**Toxoplasma gondii TGGT1_239530 – alanine-glyoxylate aminotransferase [S7W031]**

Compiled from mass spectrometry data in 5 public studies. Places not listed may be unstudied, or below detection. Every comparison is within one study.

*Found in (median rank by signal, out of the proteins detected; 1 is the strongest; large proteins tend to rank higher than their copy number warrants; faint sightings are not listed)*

* tachyzoites [no. 620 of 4400 (3 studies, 500 to 1000)]
* cultured cells [no. 600 of 2600 (1 study)]

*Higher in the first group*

* Toxoplasma gondii infection vs uninfected [cultured human cells]: quantified only in infected (n=6)